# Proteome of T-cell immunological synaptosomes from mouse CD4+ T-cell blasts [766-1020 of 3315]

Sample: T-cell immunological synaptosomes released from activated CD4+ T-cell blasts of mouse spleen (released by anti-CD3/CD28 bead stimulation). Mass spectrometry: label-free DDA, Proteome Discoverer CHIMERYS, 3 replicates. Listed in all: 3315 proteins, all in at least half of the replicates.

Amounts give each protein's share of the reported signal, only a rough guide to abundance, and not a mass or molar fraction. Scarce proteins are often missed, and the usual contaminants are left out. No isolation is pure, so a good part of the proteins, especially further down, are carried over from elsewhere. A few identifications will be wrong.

766. Parvg (Gamma-parvin) [Q9ERD8] | 98 ppm, known location: cell junction and focal adhesion
767. Tes (Testin) [P47226] | 97 ppm, known location: cytoplasm and cell junction
768. Pdcd6 (Programmed cell death protein 6) [P12815] | 97 ppm, known location: endoplasmic reticulum and cytoplasmic vesicle
769. Rps25 (Small ribosomal subunit protein eS25) [P62852] | 97 ppm, known location: cytoplasm
770. Phb1 (Prohibitin 1) [P67778] | 97 ppm, known location: mitochondrion and nucleus
771. Arf4 (ADP-ribosylation factor 4) [P61750] | 97 ppm, known location: Golgi and membrane
772. Cldnd1 (Claudin domain-containing protein 1) [Q9CQX5] | 96 ppm, known location: cell junction and tight junction
773. Prep (Prolyl endopeptidase) [Q9QUR6] | 96 ppm, known location: cytoplasm
774. Slc25a3 (Solute carrier family 25 member 3) [Q8VEM8] | 96 ppm, known location: mitochondrion
775. Tbc1d10b (TBC1 domain family member 10B) [Q8BHL3] | 95 ppm, known location: cytoplasm
776. Pafah1b1 (Platelet-activating factor acetylhydrolase IB subunit beta) [P63005] | 95 ppm, known location: cytoplasm and cytoskeleton
777. Dpp3 (Dipeptidyl peptidase 3) [Q99KK7] | 94 ppm, known location: cytoplasm and cytosol
778. Rp2 (Protein XRP2) [Q9EPK2] | 94 ppm, known location: cell membrane and cell projection
779. Chmp6 (Charged multivesicular body protein 6) [P0C0A3] | 93 ppm, known location: endomembrane system and endosome membrane
780. Utp4 (U3 small nucleolar RNA-associated protein 4 homolog) [Q8R2N2] | 93 ppm, known location: nucleus and nucleolus
781. Cacybp (Calcyclin-binding protein) [Q9CXW3] | 93 ppm, known location: nucleus and cytoplasm
782. Sh3bgrl3 (SH3 domain-binding glutamic acid-rich-like protein 3) [Q91VW3] | 93 ppm, known location: cytoplasm and cytosol
783. Psmc5 (26S proteasome regulatory subunit 8) [P62196] | 92 ppm, known location: cytoplasm and nucleus
784. Ap2m1 (AP-2 complex subunit mu) [P84091] | 92 ppm, known location: cell membrane and membrane
785. Taf2 (Transcription initiation factor TFIID subunit 2) [Q8C176] | 92 ppm, known location: nucleus
786. Dhx9 (ATP-dependent RNA helicase A) [O70133] | 92 ppm, known location: nucleus and nucleoplasm
787. Ppp2r2a (Serine/threonine-protein phosphatase 2A 55 kDa regulatory subunit B alpha isoform) [Q6P1F6] | 92 ppm
788. Map4k1 (Mitogen-activated protein kinase kinase kinase kinase 1) [P70218] | 91 ppm
789. Stmn1 (Stathmin) [P54227] | 91 ppm, known location: cytoplasm and cytoskeleton
790. Mat2a (S-adenosylmethionine synthase isoform type-2) [Q3THS6] | 91 ppm
791. Ap2b1 (AP-2 complex subunit beta) [Q9DBG3] | 91 ppm, known location: cell membrane and membrane
792. Tnfaip3 (Tumor necrosis factor alpha-induced protein 3) [Q60769] | 91 ppm, known location: cytoplasm and nucleus
793. Smarca4 (SWI/SNF-related matrix-associated actin-dependent regulator of chromatin subfamily A member 4) [Q3TKT4] | 90 ppm, known location: nucleus
794. Aida (Axin interactor, dorsalization-associated protein) [Q8C4Q6] | 90 ppm
795. Myo9b (Unconventional myosin-IXb) [Q9QY06] | 90 ppm, known location: cytoplasm and cell cortex
796. Rnpep (Aminopeptidase B) [Q8VCT3] | 90 ppm, known location: secreted
797. Psmd6 (26S proteasome non-ATPase regulatory subunit 6) [Q99JI4] | 90 ppm
798. Lman2 (Vesicular integral-membrane protein VIP36) [Q9DBH5] | 90 ppm, known location: Golgi
799. Dnajc7 (DnaJ homolog subfamily C member 7) [Q9QYI3] | 90 ppm, known location: cytoplasm and nucleus
800. Rars2 (Probable arginine--tRNA ligase, mitochondrial) [Q3U186] | 89 ppm, known location: mitochondrion
801. Snx9 (Sorting nexin-9) [Q91VH2] | 89 ppm, known location: cytoplasmic vesicle membrane and cell membrane
802. Cc2d1b (Coiled-coil and C2 domain-containing protein 1B) [Q8BRN9] | 89 ppm, known location: nucleus
803. Chmp3 (Charged multivesicular body protein 3) [Q9CQ10] | 89 ppm, known location: cytoplasm and cytosol
804. Itga2 (Integrin alpha-2) [Q62469] | 89 ppm, known location: membrane
805. Eif3b (Eukaryotic translation initiation factor 3 subunit B) [Q8JZQ9] | 89 ppm, known location: cytoplasm and stress granule
806. Rab1b (Ras-related protein Rab-1B) [Q9D1G1] | 89 ppm, known location: cytoplasm and membrane
807. Abi3 (ABI gene family member 3) [Q8BYZ1] | 89 ppm, known location: cytoplasm
808. Capn7 (Calpain-7) [Q9R1S8] | 88 ppm, known location: nucleus
809. Coro2a (Coronin-2A) [Q8C0P5] | 88 ppm
810. Ppp1r9b (Neurabin-2) [Q6R891] | 88 ppm, known location: cytoplasm and cytoskeleton
811. Srp9 (Signal recognition particle 9 kDa protein) [P49962] | 88 ppm, known location: cytoplasm
812. Arhgef7 (Rho guanine nucleotide exchange factor 7) [Q9ES28] | 88 ppm, known location: cell junction and focal adhesion
813. Vamp2 (Vesicle-associated membrane protein 2) [P63044] | 87 ppm, known location: cytoplasmic vesicle and secretory vesicle
814. Cmtm6 (CKLF-like MARVEL transmembrane domain-containing protein 6) [Q9CZ69] | 87 ppm, known location: cell membrane and early endosome membrane
815. Rpl7l1 (Large ribosomal subunit protein uL30-like 1) [Q9D8M4] | 87 ppm
816. Rpl19 (Large ribosomal subunit protein eL19) [P84099] | 87 ppm, known location: cytoplasm
817. Aars1 (Alanine--tRNA ligase, cytoplasmic) [Q8BGQ7] | 87 ppm, known location: cytoplasm and nucleus
818. Prmt1 (Protein arginine N-methyltransferase 1) [Q9JIF0] | 87 ppm, known location: nucleus and nucleoplasm
819. Capns1 (Calpain small subunit 1) [O88456] | 87 ppm, known location: cytoplasm and cell membrane
820. Abr (Active breakpoint cluster region-related protein) [Q5SSL4] | 86 ppm, known location: cell projection and dendritic spine
821. Fas (Tumor necrosis factor receptor superfamily member 6) [P25446] | 86 ppm, known location: cell membrane and membrane raft
822. St13 (Hsc70-interacting protein) [Q99L47] | 86 ppm, known location: cytoplasm
823. Psma4 (Proteasome subunit alpha type-4) [Q9R1P0] | 86 ppm, known location: cytoplasm and nucleus
824. Hnrnpll (Heterogeneous nuclear ribonucleoprotein L-like) [Q921F4] | 86 ppm
825. Pold1 (DNA polymerase delta catalytic subunit) [P52431] | 86 ppm, known location: nucleus
826. Slc39a6 (Zinc transporter ZIP6) [Q8C145] | 86 ppm, known location: cell membrane and cell projection
827. Vps36 (Vacuolar protein-sorting-associated protein 36) [Q91XD6] | 86 ppm, known location: cytoplasm and endosome
828. Grhpr (Glyoxylate reductase/hydroxypyruvate reductase) [Q91Z53] | 85 ppm
829. Adcy7 (Adenylate cyclase type 7) [P51829] | 85 ppm, known location: membrane
830. Stk4 (Serine/threonine-protein kinase 4) [Q9JI11] | 85 ppm, known location: cytoplasm and nucleus
831. Ifngr1 (Interferon gamma receptor 1) [P15261] | 85 ppm, known location: cell membrane
832. Dst (Dystonin) [Q91ZU6] | 85 ppm, seen in 2 of 3, known location: cytoplasm and cytoskeleton
833. Fh (Fumarate hydratase, mitochondrial) [P97807] | 85 ppm, known location: mitochondrion and cytoplasm
834. Smc4 (Structural maintenance of chromosomes protein 4) [Q8CG47] | 84 ppm, known location: nucleus and cytoplasm
835. Cul3 (Cullin-3) [Q9JLV5] | 84 ppm, known location: nucleus and Golgi
836. Ube2d3 (Ubiquitin-conjugating enzyme E2 D3) [P61079] | 84 ppm, known location: cell membrane and endosome membrane
837. Hars1 (Histidine--tRNA ligase, cytoplasmic) [Q61035] | 84 ppm, known location: cytoplasm
838. Kpna2 (Importin subunit alpha-1) [P52293] | 84 ppm, known location: cytoplasm and nucleus
839. Cnnm4 (Metal transporter CNNM4) [Q69ZF7] | 84 ppm, known location: cell membrane
840. Plaa (Phospholipase A-2-activating protein) [P27612] | 84 ppm, known location: nucleus and cytoplasm
841. Atp6v1a (V-type proton ATPase catalytic subunit A) [P50516] | 84 ppm, known location: cytoplasm and cytosol
842. Gbp6 (Guanylate-binding protein 6) [A0A0G2JDV3] | 84 ppm, known location: cytoplasmic vesicle
843. Aco2 (Aconitate hydratase, mitochondrial) [Q99KI0] | 84 ppm, known location: mitochondrion
844. Kars1 (Lysine--tRNA ligase) [Q99MN1] | 83 ppm, known location: cytoplasm and cytosol
845. Psmd1 (26S proteasome non-ATPase regulatory subunit 1) [Q3TXS7] | 83 ppm
846. Myl12b (Myosin regulatory light chain 12B) [Q3THE2] | 83 ppm
847. Adsl (Adenylosuccinate lyase) [P54822] | 83 ppm
848. Anp32a (Acidic leucine-rich nuclear phosphoprotein 32 family member A) [O35381] | 83 ppm, known location: nucleus and cytoplasm
849. Bzw2 (eIF5-mimic protein 1) [Q2L4X1] | 83 ppm, known location: cytoplasm
850. Pkn2 (Serine/threonine-protein kinase N2) [Q8BWW9] | 83 ppm, known location: cytoplasm and nucleus
851. Otub1 (Ubiquitin thioesterase OTUB1) [Q7TQI3] | 82 ppm, known location: cytoplasm
852. Gmip (GEM-interacting protein) [Q6PGG2] | 82 ppm
853. Rps6ka1 (Ribosomal protein S6 kinase alpha-1) [P18653] | 82 ppm, known location: nucleus and cytoplasm
854. Lrrc32 (Transforming growth factor beta activator LRRC32) [G3XA59] | 82 ppm, known location: cell membrane and cell surface
855. Top2a (DNA topoisomerase 2-alpha) [Q01320] | 82 ppm, known location: cytoplasm and nucleus
856. Tecpr1 (Tectonin beta-propeller repeat-containing protein 1) [Q80VP0] | 82 ppm, known location: cytoplasmic vesicle and autophagosome membrane
857. Mif (Macrophage migration inhibitory factor) [P34884] | 81 ppm, known location: secreted and cytoplasm
858. Prps1 (Ribose-phosphate pyrophosphokinase 1) [Q9D7G0] | 81 ppm
859. Pip4k2a (Phosphatidylinositol 5-phosphate 4-kinase type-2 alpha) [O70172] | 81 ppm, known location: cell membrane and nucleus
860. Ripor2 (Rho family-interacting cell polarization regulator 2) [Q80U16] | 81 ppm, known location: cytoplasm and cytoskeleton
861. Rrm2 (Ribonucleoside-diphosphate reductase subunit M2) [P11157] | 81 ppm, known location: cytoplasm and nucleus
862. Lrrc20 (Leucine-rich repeat-containing protein 20) [Q8CI70] | 81 ppm
863. Itga3 (Integrin alpha-3) [Q62470] | 80 ppm, known location: cell membrane and cell projection
864. Nelfa (Negative elongation factor A) [Q8BG30] | 80 ppm, known location: nucleus
865. Ddx39a (ATP-dependent RNA helicase DDX39A) [Q8VDW0] | 80 ppm, known location: nucleus and cytoplasm
866. Khdrbs1 (KH domain-containing, RNA-binding, signal transduction-associated protein 1) [Q60749] | 80 ppm, known location: nucleus and cytoplasm
867. Iars1 (Isoleucine--tRNA ligase, cytoplasmic) [Q8BU30] | 80 ppm, known location: cytoplasm and cytosol
868. C3 (Complement C3) [P01027] | 80 ppm, known location: secreted and cell surface
869. Zdhhc5 (Palmitoyltransferase ZDHHC5) [Q8VDZ4] | 80 ppm, known location: cell membrane
870. Bub1b (Mitotic checkpoint serine/threonine-protein kinase BUB1 beta) [Q9Z1S0] | 80 ppm, known location: cytoplasm and nucleus
871. Fbl (rRNA 2'-O-methyltransferase fibrillarin) [P35550] | 80 ppm, known location: nucleus and nucleolus
872. Enah (Protein enabled homolog) [Q03173] | 80 ppm, known location: cytoplasm and cytoskeleton
873. Pygl (Glycogen phosphorylase, liver form) [Q9ET01] | 79 ppm, known location: cytoplasm and cytosol
874. Flvcr1 (Choline/ethanolamine transporter FLVCR1) [B2RXV4] | 79 ppm, known location: cell membrane and mitochondrion
875. Rps23 (Small ribosomal subunit protein uS12) [P62267] | 79 ppm, known location: cytoplasm and cytosol
876. Srsf5 (Serine/arginine-rich splicing factor 5) [O35326] | 78 ppm, known location: nucleus
877. Rbm34 (RNA-binding protein 34) [Q8C5L7] | 78 ppm, known location: nucleus and nucleolus
878. Snrnp200 (U5 small nuclear ribonucleoprotein 200 kDa helicase) [Q6P4T2] | 78 ppm, known location: nucleus
879. Slc4a7 (Sodium bicarbonate cotransporter 3) [Q8BTY2] | 78 ppm, known location: basolateral cell membrane and apical cell membrane
880. Tnpo1 (Transportin-1) [Q8BFY9] | 78 ppm, known location: cytoplasm and nucleus
881. Slc12a7 (Solute carrier family 12 member 7) [Q9WVL3] | 78 ppm, known location: cell membrane
882. Sec63 (Translocation protein SEC63 homolog) [Q8VHE0] | 78 ppm, known location: endoplasmic reticulum
883. Eif3c (Eukaryotic translation initiation factor 3 subunit C) [Q8R1B4] | 77 ppm, known location: cytoplasm
884. Fam78a (Protein FAM78A) [Q8C552] | 77 ppm
885. Ddx1 (ATP-dependent RNA helicase DDX1) [Q91VR5] | 77 ppm, known location: nucleus and cytoplasm
886. Pitpnm1 (Membrane-associated phosphatidylinositol transfer protein 1) [O35954] | 77 ppm, known location: cytoplasm and Golgi
887. Oga (Protein O-GlcNAcase) [Q9EQQ9] | 77 ppm, known location: cytoplasm and nucleus
888. Sipa1l3 (Signal-induced proliferation-associated 1-like protein 3) [G3X9J0] | 77 ppm, known location: apical cell membrane
889. Caprin1 (Caprin-1) [Q60865] | 77 ppm, known location: cytoplasm and cytoplasmic ribonucleoprotein granule
890. Psmd2 (26S proteasome non-ATPase regulatory subunit 2) [Q8VDM4] | 77 ppm
891. Rangap1 (Ran GTPase-activating protein 1) [P46061] | 77 ppm, known location: cytoplasm and nucleus
892. Got2 (Aspartate aminotransferase, mitochondrial) [P05202] | 77 ppm, known location: mitochondrion and cell membrane
893. Kif23 (Kinesin-like protein KIF23) [E9Q5G3] | 76 ppm, known location: nucleus and cytoplasm
894. Tpt1 (Translationally-controlled tumor protein) [P63028] | 76 ppm, known location: cytoplasm
895. Ddb1 (DNA damage-binding protein 1) [Q3U1J4] | 76 ppm, known location: cytoplasm and nucleus
896. Abl1 (Tyrosine-protein kinase ABL1) [P00520] | 76 ppm, known location: cytoplasm and cytoskeleton
897. Cobll1 (Cordon-bleu protein-like 1) [Q3UMF0] | 76 ppm
898. Dhfr (Dihydrofolate reductase) [P00375] | 76 ppm, known location: mitochondrion and cytoplasm
899. B2m (Beta-2-microglobulin) [P01887] | 76 ppm, known location: secreted
900. Casp3 (Caspase-3) [P70677] | 76 ppm, known location: cytoplasm
901. Nudc (Nuclear migration protein nudC) [O35685] | 75 ppm, known location: cytoplasm and cytoskeleton
902. Atxn10 (Ataxin-10) [P28658] | 75 ppm, known location: cytoplasm and perinuclear region
903. Ppid (Peptidyl-prolyl cis-trans isomerase D) [Q9CR16] | 75 ppm, known location: cytoplasm and nucleus
904. Pitpna (Phosphatidylinositol transfer protein alpha isoform) [P53810] | 75 ppm, known location: cytoplasm and nucleus
905. Mcm6 (DNA replication licensing factor MCM6) [P97311] | 75 ppm, known location: nucleus and chromosome
906. Smyd2 (N-lysine methyltransferase SMYD2) [Q8R5A0] | 75 ppm, known location: cytoplasm and cytosol
907. Gnb4 (Guanine nucleotide-binding protein subunit beta-4) [P29387] | 75 ppm
908. Mcm3 (DNA replication licensing factor MCM3) [P25206] | 75 ppm, known location: nucleus and chromosome
909. Csnk2a1 (Casein kinase II subunit alpha) [Q60737] | 74 ppm, known location: nucleus
910. Il1rap (Interleukin-1 receptor accessory protein) [Q61730] | 74 ppm, known location: cell membrane and secreted
911. Ola1 (Obg-like ATPase 1) [Q9CZ30] | 74 ppm, known location: cytoplasm and nucleus
912. Flnb (Filamin-B) [Q80X90] | 74 ppm, known location: cytoplasm and cell cortex
913. Frmd8 (FERM domain-containing protein 8) [Q3UFK8] | 74 ppm, known location: cytoplasm and cytosol
914. Rpl22 (Large ribosomal subunit protein eL22) [P67984] | 74 ppm, known location: cytoplasm
915. Rap2a (Ras-related protein Rap-2a) [Q80ZJ1] | 74 ppm, known location: midbody and cell projection
916. Nck1 (SH2/SH3 adapter protein Nck1) [Q99M51] | 74 ppm, known location: cytoplasm and endoplasmic reticulum
917. Lrrc57 (Leucine-rich repeat-containing protein 57) [Q9D1G5] | 74 ppm, known location: membrane
918. Ide (Insulin-degrading enzyme) [Q9JHR7] | 73 ppm, known location: cytoplasm and cytosol
919. Nod1 (Nucleotide-binding oligomerization domain-containing protein 1) [Q8BHB0] | 73 ppm, known location: cell membrane and apical cell membrane
920. Mvp (Major vault protein) [Q9EQK5] | 73 ppm, known location: cytoplasm and nucleus
921. Srp54 (Signal recognition particle subunit SRP54) [P14576] | 72 ppm, known location: nucleus and cytoplasm
922. Asl (Argininosuccinate lyase) [Q91YI0] | 72 ppm
923. Rab21 (Ras-related protein Rab-21) [P35282] | 72 ppm, known location: endoplasmic reticulum and Golgi
924. Dnajc5 (DnaJ homolog subfamily C member 5) [P60904] | 71 ppm, known location: cytoplasm and cytosol
925. Tmed5 (Transmembrane emp24 domain-containing protein 5) [Q9CXE7] | 71 ppm, known location: endoplasmic reticulum and Golgi
926. Plscr3 (Phospholipid scramblase 3) [Q9JIZ9] | 71 ppm, known location: mitochondrion and nucleus
927. Pygb (Glycogen phosphorylase, brain form) [Q8CI94] | 71 ppm
928. Slc25a4 (ADP/ATP translocase 1) [P48962] | 70 ppm, known location: mitochondrion and membrane
929. Ptges3 (Prostaglandin E synthase 3) [Q9R0Q7] | 70 ppm, known location: cytoplasm
930. Tbl2 (Transducin beta-like protein 2) [Q9R099] | 70 ppm
931. Rps14 (Small ribosomal subunit protein uS11) [P62264] | 70 ppm, known location: cytoplasm and nucleus
932. Eif3i (Eukaryotic translation initiation factor 3 subunit I) [Q9QZD9] | 70 ppm, known location: cytoplasm
933. Ube2k (Ubiquitin-conjugating enzyme E2 K) [P61087] | 69 ppm, known location: cytoplasm
934. Taldo1 (Transaldolase) [Q93092] | 69 ppm, known location: nucleus and cytoplasm
935. Prpf19 (Pre-mRNA-processing factor 19) [Q99KP6] | 69 ppm, known location: nucleus and nucleoplasm
936. Exosc8 (Exosome complex component RRP43) [Q9D753] | 69 ppm, known location: cytoplasm and nucleus
937. Nampt (Nicotinamide phosphoribosyltransferase) [Q99KQ4] | 69 ppm, known location: nucleus and cytoplasm
938. Txnrd1 (Thioredoxin reductase 1, cytoplasmic) [Q9JMH6] | 69 ppm, known location: cytoplasm
939. Cpm (Carboxypeptidase M) [Q80V42] | 68 ppm, known location: cell membrane
940. Wars1 (Tryptophan--tRNA ligase, cytoplasmic) [P32921] | 68 ppm, known location: cytoplasm
941. Chordc1 (Cysteine and histidine-rich domain-containing protein 1) [Q9D1P4] | 68 ppm
942. Ppp1r7 (Protein phosphatase 1 regulatory subunit 7) [Q3UM45] | 68 ppm, known location: nucleus
943. Ube2m (NEDD8-conjugating enzyme Ubc12) [P61082] | 68 ppm
944. Slc9a9 (Sodium/hydrogen exchanger 9) [Q8BZ00] | 68 ppm, known location: late endosome membrane and cell membrane
945. Cdk6 (Cyclin-dependent kinase 6) [Q64261] | 68 ppm, known location: cytoplasm and nucleus
946. Hnrnpm (Heterogeneous nuclear ribonucleoprotein M) [Q9D0E1] | 68 ppm, known location: nucleus
947. Brd4 (Bromodomain-containing protein 4) [Q9ESU6] | 68 ppm, known location: nucleus and chromosome
948. Impa1 (Inositol monophosphatase 1) [O55023] | 68 ppm, known location: cytoplasm
949. Prkag1 (5'-AMP-activated protein kinase subunit gamma-1) [O54950] | 68 ppm
950. Cars1 (Cysteine--tRNA ligase, cytoplasmic) [Q9ER72] | 68 ppm, known location: cytoplasm
951. Snrpd2 (Small nuclear ribonucleoprotein Sm D2) [P62317] | 67 ppm, known location: cytoplasm and cytosol
952. Atp6v1b2 (V-type proton ATPase subunit B, brain isoform) [P62814] | 67 ppm, known location: apical cell membrane and melanosome
953. Anxa4 (Annexin A4) [P97429] | 67 ppm, known location: zymogen granule membrane
954. Galnt7 (N-acetylgalactosaminyltransferase 7) [Q80VA0] | 67 ppm, known location: Golgi
955. Pitpnb (Phosphatidylinositol transfer protein beta isoform) [P53811] | 67 ppm, known location: Golgi and endoplasmic reticulum
956. Nup93 (Nuclear pore complex protein Nup93) [Q8BJ71] | 67 ppm, known location: nucleus and nuclear pore complex
957. Shoc2 (Leucine-rich repeat protein SHOC-2) [O88520] | 66 ppm, known location: cytoplasm and nucleus
958. Rpl23 (Large ribosomal subunit protein uL14) [P62830] | 66 ppm, known location: cytoplasm
959. Msh6 (DNA mismatch repair protein Msh6) [P54276] | 66 ppm, known location: nucleus and chromosome
960. Gimap9 (GTPase IMAP family member 9) [G3X987] | 66 ppm
961. Yars1 (Tyrosine--tRNA ligase, cytoplasmic) [Q91WQ3] | 66 ppm, known location: cytoplasm and nucleus
962. Acvrl1 (Activin receptor type-1-like) [Q61288] | 66 ppm, known location: cell membrane
963. Abcc1 (Multidrug resistance-associated protein 1) [O35379] | 66 ppm, known location: cell membrane and basolateral cell membrane
964. Tnfaip8l2 (Tumor necrosis factor alpha-induced protein 8-like protein 2) [Q9D8Y7] | 66 ppm, known location: cytoplasm and nucleus
965. Atp5f1c (ATP synthase F(1) complex subunit gamma, mitochondrial) [Q91VR2] | 66 ppm, known location: mitochondrion
966. Akr1c13 (Aldo-keto reductase family 1 member C13) [Q8VC28] | 66 ppm
967. Uchl3 (Ubiquitin carboxyl-terminal hydrolase isozyme L3) [Q9JKB1] | 65 ppm, known location: cytoplasm
968. Sacm1l (Phosphatidylinositol-3-phosphatase SAC1) [Q9EP69] | 65 ppm, known location: endoplasmic reticulum and Golgi
969. Kctd3 (BTB/POZ domain-containing protein KCTD3) [Q8BFX3] | 65 ppm, known location: cell membrane
970. Snx5 (Sorting nexin-5) [Q9D8U8] | 65 ppm, known location: endosome and early endosome
971. Dgka (Diacylglycerol kinase alpha) [O88673] | 65 ppm, known location: cytoplasm and cytosol
972. Strap (Serine-threonine kinase receptor-associated protein) [Q9Z1Z2] | 65 ppm, known location: cytoplasm and nucleus
973. Gatad2b (Transcriptional repressor p66-beta) [Q8VHR5] | 65 ppm, known location: nucleus and chromosome
974. Plk1 (Serine/threonine-protein kinase PLK1) [Q07832] | 65 ppm, known location: nucleus and chromosome
975. Asns (Asparagine synthetase [glutamine-hydrolyzing]) [Q61024] | 65 ppm
976. Pcna (Proliferating cell nuclear antigen) [P17918] | 64 ppm, known location: nucleus
977. Ttc7b (Tetratricopeptide repeat protein 7B) [E9Q6P5] | 64 ppm, known location: cytoplasm and cytosol
978. Ipo7 (Importin-7) [Q9EPL8] | 64 ppm, known location: cytoplasm and nucleus
979. Eif5 (Eukaryotic translation initiation factor 5) [P59325] | 64 ppm, known location: cytoplasm
980. Lime1 (Lck-interacting transmembrane adapter 1) [Q9EQR5] | 64 ppm, known location: cell membrane
981. Cul1 (Cullin-1) [Q9WTX6] | 64 ppm
982. Ripk3 (Receptor-interacting serine/threonine-protein kinase 3) [Q9QZL0] | 64 ppm, known location: cytoplasm and cytosol
983. Dhrs13 (Dehydrogenase/reductase SDR family member 13) [Q5SS80] | 64 ppm, known location: secreted
984. Psmc1 (26S proteasome regulatory subunit 4) [P62192] | 64 ppm, known location: cytoplasm and nucleus
985. Ddx46 (Probable ATP-dependent RNA helicase DDX46) [Q569Z5] | 64 ppm, known location: nucleus and cajal body
986. Hpcal1 (Hippocalcin-like protein 1) [P62748] | 64 ppm, known location: membrane
987. Septin6 (Septin-6) [Q9R1T4] | 64 ppm, known location: cytoplasm and cytoskeleton
988. Pfkl (ATP-dependent 6-phosphofructokinase, liver type) [P12382] | 63 ppm, known location: cytoplasm
989. Huwe1 (E3 ubiquitin-protein ligase HUWE1) [Q7TMY8] | 63 ppm, known location: cytoplasm and nucleus
990. Rnps1 (RNA-binding protein with serine-rich domain 1) [Q99M28] | 63 ppm, known location: nucleus and cytoplasm
991. Entpd1 (Ectonucleoside triphosphate diphosphohydrolase 1) [P55772] | 63 ppm, known location: membrane and caveola
992. Txnl1 (Thioredoxin-like protein 1) [Q8CDN6] | 63 ppm, known location: cytoplasm and nucleus
993. Wnk1 (Serine/threonine-protein kinase WNK1) [P83741] | 63 ppm, known location: cytoplasm and nucleus
994. Chd4 (Chromodomain-helicase-DNA-binding protein 4) [Q6PDQ2] | 63 ppm, known location: nucleus and cytoplasm
995. Psma5 (Proteasome subunit alpha type-5) [Q9Z2U1] | 62 ppm, known location: cytoplasm and nucleus
996. Akr1a1 (Aldo-keto reductase family 1 member A1) [Q9JII6] | 62 ppm, known location: cytoplasm and cytosol
997. Npc2 (NPC intracellular cholesterol transporter 2) [Q9Z0J0] | 62 ppm, known location: secreted and endoplasmic reticulum
998. Srsf1 (Serine/arginine-rich splicing factor 1) [Q6PDM2] | 62 ppm, known location: cytoplasm and nucleus
999. Shmt1 (Serine hydroxymethyltransferase, cytosolic) [P50431] | 62 ppm, known location: cytoplasm
1000. Nup210 (Nuclear pore membrane glycoprotein 210) [Q9QY81] | 62 ppm, known location: nucleus and nuclear pore complex
1001. Itgb5 (Integrin beta-5) [O70309] | 62 ppm, known location: cell membrane
1002. Riok1 (Serine/threonine-protein kinase RIO1) [Q922Q2] | 62 ppm, known location: cytoplasm and cytosol
1003. Vamp7 (Vesicle-associated membrane protein 7) [P70280] | 62 ppm, known location: cytoplasmic vesicle and secretory vesicle membrane
1004. Pacs1 (Phosphofurin acidic cluster sorting protein 1) [Q8K212] | 61 ppm, known location: Golgi
1005. Vamp8 (Vesicle-associated membrane protein 8) [O70404] | 61 ppm, known location: lysosome and late endosome membrane
1006. Fignl1 (Fidgetin-like protein 1) [Q8BPY9] | 61 ppm, known location: nucleus and cytoplasm
1007. Mov10 (Putative helicase MOV-10) [P23249] | 61 ppm, known location: cytoplasm and p-body
1008. Gnaq (Guanine nucleotide-binding protein G(q) subunit alpha) [P21279] | 61 ppm, known location: cell membrane and Golgi
1009. Ctdsp1 (Carboxy-terminal domain RNA polymerase II polypeptide A small phosphatase 1) [P58466] | 61 ppm, known location: nucleus
1010. Dnajc2 (DnaJ homolog subfamily C member 2) [P54103] | 61 ppm, known location: nucleus and cytoplasm
1011. Sell (L-selectin) [P18337] | 61 ppm, known location: cell membrane
1012. Glo1 (Lactoylglutathione lyase) [Q9CPU0] | 61 ppm
1013. Gimap8 (GTPase IMAP family member 8) [Q75N62] | 61 ppm, known location: endoplasmic reticulum and Golgi
1014. Atp5pb (ATP synthase peripheral stalk subunit b, mitochondrial) [Q9CQQ7] | 61 ppm, known location: mitochondrion
1015. Hspa9 (Stress-70 protein, mitochondrial) [P38647] | 60 ppm, known location: mitochondrion and nucleus
1016. Eif5b (Eukaryotic translation initiation factor 5B) [Q05D44] | 60 ppm, known location: cytoplasm
1017. Tprn (Taperin) [A2AI08] | 60 ppm, known location: cell projection and stereocilium
1018. Ptgfrn (Prostaglandin F2 receptor negative regulator) [Q9WV91] | 60 ppm, known location: endoplasmic reticulum and Golgi
1019. Rnmt (mRNA cap guanine-N(7) methyltransferase) [Q9D0L8] | 60 ppm, known location: nucleus
1020. Mink1 (Misshapen-like kinase 1) [Q9JM52] | 60 ppm, known location: cytoplasm and postsynaptic density